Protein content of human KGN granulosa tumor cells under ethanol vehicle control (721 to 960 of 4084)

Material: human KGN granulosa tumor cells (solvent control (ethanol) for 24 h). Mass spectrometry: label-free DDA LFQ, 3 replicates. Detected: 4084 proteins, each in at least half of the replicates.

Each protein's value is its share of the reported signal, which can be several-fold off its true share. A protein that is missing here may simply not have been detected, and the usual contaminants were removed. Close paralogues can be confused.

Eukaryotic initiation factor 4A-III (EIF4A3): 220 ppm
NAD(P) transhydrogenase, mitochondrial (NNT): 220 ppm
Platelet-activating factor acetylhydrolase IB subunit beta (PAFAH1B1): 220 ppm
CD59 glycoprotein (CD59): 220 ppm
Translocon-associated protein subunit delta (SSR4): 220 ppm
ATP synthase F(1) complex subunit gamma, mitochondrial (ATP5F1C): 220 ppm
Small ribosomal subunit protein eS28 (RPS28): 220 ppm
Retinaldehyde dehydrogenase 3 (ALDH1A3): 220 ppm
Constitutive coactivator of PPAR-gamma-like protein 1 (FAM120A): 220 ppm
26S proteasome regulatory subunit 6B (PSMC4): 220 ppm
Eukaryotic translation initiation factor 4 gamma 2 (EIF4G2): 220 ppm
Alpha-aminoadipic semialdehyde dehydrogenase (ALDH7A1): 210 ppm
Thioredoxin-like protein 1 (TXNL1): 210 ppm
Reticulocalbin-2 (RCN2): 210 ppm
Caprin-1 (CAPRIN1): 210 ppm
Hsp90 co-chaperone Cdc37 (CDC37): 210 ppm
ATP-binding cassette sub-family E member 1 (ABCE1): 210 ppm
Ankycorbin (RAI14): 210 ppm
Dolichyl-diphosphooligosaccharide--protein glycosyltransferase subunit STT3A (STT3A): 210 ppm
Galectin-3 (LGALS3): 210 ppm
Cytoplasmic dynein 1 intermediate chain 2 (DYNC1I2): 210 ppm
LIM and senescent cell antigen-like-containing domain protein 1 (LIMS1): 210 ppm
Cell surface glycoprotein MUC18 (MCAM): 210 ppm
V-type proton ATPase catalytic subunit A (ATP6V1A): 210 ppm
Eukaryotic peptide chain release factor GTP-binding subunit ERF3A (GSPT1): 210 ppm
Transmembrane emp24 domain-containing protein 9 (TMED9): 210 ppm
UV excision repair protein RAD23 homolog B (RAD23B): 210 ppm
Nck-associated protein 1 (NCKAP1): 210 ppm
Non-selective voltage-gated ion channel VDAC3 (VDAC3): 210 ppm
Enhancer of rudimentary homolog (ERH): 210 ppm
Synaptopodin-2 (SYNPO2): 210 ppm
Serine/arginine-rich splicing factor 2 (SRSF2): 210 ppm
PALM2-AKAP2 fusion protein (PALM2AKAP2): 210 ppm
S-adenosylmethionine synthase isoform type-2 (MAT2A): 210 ppm
DNA topoisomerase 2-beta (TOP2B): 210 ppm
Heterogeneous nuclear ribonucleoprotein A0 (HNRNPA0): 210 ppm
Nuclear autoantigen Sp-100 (SP100): 210 ppm
Transmembrane protein 43 (TMEM43): 200 ppm
Procollagen galactosyltransferase 1 (COLGALT1): 200 ppm
Vasodilator-stimulated phosphoprotein (VASP): 200 ppm
Dynamin-2 (DNM2): 200 ppm
Ras-related protein Rab-6A (RAB6A): 200 ppm
Double-stranded RNA-specific adenosine deaminase (ADAR): 200 ppm
Eukaryotic translation initiation factor 3 subunit L (EIF3L): 200 ppm
RNA-splicing ligase RtcB homolog (RTCB): 200 ppm
Inverted formin-2 (INF2): 200 ppm
Membrane-associated progesterone receptor component 1 (PGRMC1): 200 ppm
Supervillin (SVIL): 200 ppm
Beta-galactosidase (GLB1): 200 ppm
Transferrin receptor protein 1 (TFRC): 200 ppm
Serine--tRNA ligase, cytoplasmic (SARS1): 200 ppm
Large ribosomal subunit protein eL34 (RPL34): 200 ppm
Junction plakoglobin (JUP): 200 ppm
45 kDa calcium-binding protein (SDF4): 200 ppm
Ras-related protein Rab-14 (RAB14): 200 ppm
Small ribosomal subunit protein eS21 (RPS21): 200 ppm
Spermidine synthase (SRM): 200 ppm
Nucleolar protein 56 (NOP56): 200 ppm
Serine/arginine repetitive matrix protein 2 (SRRM2): 200 ppm
Eukaryotic translation initiation factor 1 (EIF1): 200 ppm
Small ubiquitin-related modifier 2 (SUMO2/SUMO4): 200 ppm
Ubiquitin-associated protein 2-like (UBAP2L): 200 ppm
RuvB-like 2 (RUVBL2): 200 ppm
Mitogen-activated protein kinase 1 (MAPK1): 200 ppm
Phosphofurin acidic cluster sorting protein 1 (PACS1): 200 ppm
Thioredoxin domain-containing protein 12 (TXNDC12): 200 ppm
UMP-CMP kinase (CMPK1): 190 ppm
Sorting nexin-3 (SNX3): 190 ppm
Flotillin-2 (FLOT2): 190 ppm
Annexin A3 (ANXA3): 190 ppm
Thymidylate kinase (DTYMK): 190 ppm
N-alpha-acetyltransferase 15, NatA auxiliary subunit (NAA15): 190 ppm
Prosaposin (PSAP): 190 ppm
AP-2 complex subunit mu (AP2M1): 190 ppm
Splicing factor 3B subunit 2 (SF3B2): 190 ppm
Protein NOXP20 (FAM114A1): 190 ppm
DNA topoisomerase 1 (TOP1): 190 ppm
Proteasome subunit beta type-2 (PSMB2): 190 ppm
ERO1-like protein alpha (ERO1A): 190 ppm
Protein TFG (TFG): 190 ppm
Peptidyl-prolyl cis-trans isomerase FKBP4 (FKBP4): 190 ppm
Protein PML (PML): 190 ppm
Mesencephalic astrocyte-derived neurotrophic factor (MANF): 190 ppm
Cartilage-associated protein (CRTAP): 190 ppm
Eukaryotic translation initiation factor 3 subunit I (EIF3I): 190 ppm
Electron transfer flavoprotein subunit beta (ETFB): 190 ppm
Ubiquitin-conjugating enzyme E2 variant 1 (UBE2V1): 190 ppm
CD2-associated protein (CD2AP): 190 ppm
Protein transport protein Sec24C (SEC24C): 190 ppm
3-hydroxyacyl-CoA dehydrogenase type-2 (HSD17B10): 190 ppm
Ran-specific GTPase-activating protein (RANBP1): 190 ppm
Cytochrome b-c1 complex subunit 1, mitochondrial (UQCRC1): 190 ppm
AP-3 complex subunit beta-1 (AP3B1): 180 ppm
Multiple coagulation factor deficiency protein 2 (MCFD2): 180 ppm
Leucine-rich repeat flightless-interacting protein 1 (LRRFIP1): 180 ppm
Tropomodulin-1 (TMOD1): 180 ppm
Eukaryotic translation initiation factor 5 (EIF5): 180 ppm
Annexin A11 (ANXA11): 180 ppm
Heterogeneous nuclear ribonucleoprotein F (HNRNPF): 180 ppm
ADP-ribosylation factor 1 (ARF1/ARF3): 180 ppm
Reticulon-3 (RTN3): 180 ppm
Probable ATP-dependent RNA helicase DDX6 (DDX6): 180 ppm
N-acetyl-D-glucosamine kinase (NAGK): 180 ppm
26S proteasome non-ATPase regulatory subunit 8 (PSMD8): 180 ppm
GMP synthase [glutamine-hydrolyzing] (GMPS): 180 ppm
26S proteasome non-ATPase regulatory subunit 12 (PSMD12): 180 ppm
Eukaryotic translation initiation factor 3 subunit E (EIF3E): 180 ppm
CTP synthase 1 (CTPS1): 180 ppm
RNA-binding protein FUS (FUS): 180 ppm
Catenin beta-1 (CTNNB1): 180 ppm
Small nuclear ribonucleoprotein Sm D2 (SNRPD2): 180 ppm
Histone-binding protein RBBP4 (RBBP4): 180 ppm
Nuclear pore complex protein Nup93 (NUP93): 180 ppm
Sodium/potassium-transporting ATPase subunit beta-3 (ATP1B3): 180 ppm
Glutathione S-transferase kappa 1 (GSTK1): 180 ppm
Vacuolar protein sorting-associated protein 26A (VPS26A): 180 ppm
2',3'-cyclic-nucleotide 3'-phosphodiesterase (CNP): 180 ppm
Histidine--tRNA ligase, cytoplasmic (HARS1): 180 ppm
FH1/FH2 domain-containing protein 1 (FHOD1): 180 ppm
Prenylcysteine oxidase 1 (PCYOX1): 180 ppm
Acyl-CoA 6-desaturase (FADS2): 170 ppm
Chromodomain-helicase-DNA-binding protein 4 (CHD4): 170 ppm
S-phase kinase-associated protein 1 (SKP1): 170 ppm
eIF5-mimic protein 2 (BZW1): 170 ppm
Small nuclear ribonucleoprotein Sm D3 (SNRPD3): 170 ppm
Mitochondrial adenyl nucleotide antiporter SLC25A24 (SLC25A24): 170 ppm
Hypoxanthine-guanine phosphoribosyltransferase (HPRT1): 170 ppm
Nicotinamide N-methyltransferase (NNMT): 170 ppm
Translin (TSN): 170 ppm
Signal transducer and activator of transcription 3 (STAT3): 170 ppm
S-formylglutathione hydrolase (ESD): 170 ppm
Protein Niban 1 (NIBAN1): 170 ppm
BOS complex subunit NOMO3 (NOMO3/NOMO2/NOMO1): 170 ppm
Regulator of nonsense transcripts 1 (UPF1): 170 ppm
N-acetylneuraminate-9-phosphate synthase (NANS): 170 ppm
Protein mono-ADP-ribosyltransferase PARP4 (PARP4): 170 ppm
Emerin (EMD): 170 ppm
Heterogeneous nuclear ribonucleoprotein A/B (HNRNPAB): 170 ppm
Proteasome subunit beta type-8 (PSMB8): 170 ppm
Stearoyl-CoA desaturase (SCD): 170 ppm
Cytosolic non-specific dipeptidase (CNDP2): 170 ppm
COP9 signalosome complex subunit 2 (COPS2): 170 ppm
Activated RNA polymerase II transcriptional coactivator p15 (SUB1): 170 ppm
CCHC-type zinc finger nucleic acid binding protein (CNBP): 170 ppm
Peptidyl-prolyl cis-trans isomerase FKBP1A (FKBP1A): 170 ppm
Golgin subfamily A member 3 (GOLGA3): 170 ppm
Lanosterol synthase (LSS): 170 ppm
Golgi apparatus protein 1 (GLG1): 170 ppm
Cell division cycle 5-like protein (CDC5L): 170 ppm
26S proteasome non-ATPase regulatory subunit 7 (PSMD7): 170 ppm
Alpha-soluble NSF attachment protein (NAPA): 170 ppm
Electrogenic aspartate/glutamate antiporter SLC25A13, mitochondrial (SLC25A13): 170 ppm
Pyrroline-5-carboxylate reductase 1, mitochondrial (PYCR1): 170 ppm
Adenylosuccinate synthetase isozyme 2 (ADSS2): 170 ppm
Cullin-4B (CUL4B): 170 ppm
Copine-3 (CPNE3): 170 ppm
Myeloid-derived growth factor (MYDGF): 170 ppm
ATP-binding cassette sub-family F member 1 (ABCF1): 170 ppm
Secretory carrier-associated membrane protein 1 (SCAMP1): 170 ppm
Serine beta-lactamase-like protein LACTB, mitochondrial (LACTB): 160 ppm
Vacuolar protein sorting-associated protein 29 (VPS29): 160 ppm
Eukaryotic translation initiation factor 2A (EIF2A): 160 ppm
U1 small nuclear ribonucleoprotein 70 kDa (SNRNP70): 160 ppm
Eukaryotic translation initiation factor 3 subunit M (EIF3M): 160 ppm
Hydroxyacyl-coenzyme A dehydrogenase, mitochondrial (HADH): 160 ppm
4-trimethylaminobutyraldehyde dehydrogenase (ALDH9A1): 160 ppm
Inactive tyrosine-protein kinase 7 (PTK7): 160 ppm
Pyruvate dehydrogenase E1 component subunit beta, mitochondrial (PDHB): 160 ppm
Eukaryotic translation initiation factor 4E (EIF4E): 160 ppm
Splicing factor 3A subunit 1 (SF3A1): 160 ppm
V-type proton ATPase subunit B, brain isoform (ATP6V1B2): 160 ppm
Guanine nucleotide-binding protein subunit alpha-11 (GNA11): 160 ppm
Epidermal growth factor receptor kinase substrate 8 (EPS8): 160 ppm
Tissue factor (F3): 160 ppm
Nuclear protein localization protein 4 homolog (NPLOC4): 160 ppm
TAR DNA-binding protein 43 (TARDBP): 160 ppm
Secernin-1 (SCRN1): 160 ppm
Peptidyl-prolyl cis-trans isomerase FKBP3 (FKBP3): 160 ppm
rRNA 2'-O-methyltransferase fibrillarin (FBL): 160 ppm
Drebrin-like protein (DBNL): 160 ppm
Protein kinase C alpha type (PRKCA): 160 ppm
SUMO-conjugating enzyme UBC9 (UBE2I): 160 ppm
Rab GDP dissociation inhibitor alpha (GDI1): 160 ppm
Spermine synthase (SMS): 160 ppm
Sideroflexin-3 (SFXN3): 160 ppm
Eukaryotic translation initiation factor 3 subunit D (EIF3D): 160 ppm
Scaffold attachment factor B1 (SAFB): 160 ppm
COP9 signalosome complex subunit 4 (COPS4): 160 ppm
Small ribosomal subunit protein eS24 (RPS24): 160 ppm
Isocitrate dehydrogenase [NADP], mitochondrial (IDH2): 160 ppm
Casein kinase II subunit alpha (CSNK2A1/CSNK2A3): 160 ppm
cAMP-dependent protein kinase catalytic subunit alpha (PRKACA): 160 ppm
Calcyclin-binding protein (CACYBP): 160 ppm
Serine/arginine-rich splicing factor 4 (SRSF4): 160 ppm
Dynamin-like GTPase OPA1, mitochondrial (OPA1): 160 ppm
Glyoxalase domain-containing protein 4 (GLOD4): 160 ppm
Chromobox protein homolog 3 (CBX3): 160 ppm
Tropomodulin-3 (TMOD3): 160 ppm
Transforming growth factor beta-1-induced transcript 1 protein (TGFB1I1): 160 ppm
Astrocytic phosphoprotein PEA-15 (PEA15): 160 ppm
Protein O-mannose kinase (POMK): 160 ppm, seen in 2 of 3
Golgi-specific brefeldin A-resistance guanine nucleotide exchange factor 1 (GBF1): 160 ppm
Insulin-degrading enzyme (IDE): 160 ppm
Glutaredoxin-3 (GLRX3): 160 ppm
Myosin regulatory light polypeptide 9 (MYL9): 160 ppm
Acylglycerol kinase, mitochondrial (AGK): 150 ppm
Cytochrome b5 type B (CYB5B): 150 ppm
Succinate--CoA ligase [ADP-forming] subunit beta, mitochondrial (SUCLA2): 150 ppm
Apoptosis-inducing factor 1, mitochondrial (AIFM1): 150 ppm
Transmembrane emp24 domain-containing protein 2 (TMED2): 150 ppm
Profilin (PFN2): 150 ppm
Receptor expression-enhancing protein 5 (REEP5): 150 ppm
Neurofilament light polypeptide (NEFL): 150 ppm
Proteasome adapter and scaffold protein ECM29 (ECPAS): 150 ppm
Importin subunit alpha-3 (KPNA4): 150 ppm
Sequestosome-1 (SQSTM1): 150 ppm
Integrin beta-5 (ITGB5): 150 ppm
Unconventional myosin-VI (MYO6): 150 ppm
DNA repair protein RAD50 (RAD50): 150 ppm
Transmembrane 9 superfamily member 3 (TM9SF3): 150 ppm
SEC23-interacting protein (SEC23IP): 150 ppm
Keratin, type II cytoskeletal 8 (KRT8): 150 ppm
26S proteasome non-ATPase regulatory subunit 4 (PSMD4): 150 ppm
Sorcin (SRI): 150 ppm
Importin subunit alpha-7 (KPNA6/KPNA5): 150 ppm
Paxillin (PXN): 150 ppm
Septin-10 (SEPTIN10): 150 ppm
Ubiquitin carboxyl-terminal hydrolase 7 (USP7): 150 ppm
RNA-binding protein RO60 (RO60): 150 ppm
Ras-related protein Rab-1A (RAB1A): 150 ppm
Tensin-1 (TNS1): 150 ppm
Flavin reductase (NADPH) (BLVRB): 150 ppm
C-type mannose receptor 2 (MRC2): 150 ppm
Sideroflexin-1 (SFXN1): 150 ppm
Small COPII coat GTPase SAR1A (SAR1A): 150 ppm
Leucine-rich repeat-containing protein 47 (LRRC47): 150 ppm
Dipeptidyl peptidase 3 (DPP3): 150 ppm
Protein TANC1 (TANC1): 150 ppm
Thioredoxin domain-containing protein 17 (TXNDC17): 150 ppm
Catalase (CAT): 150 ppm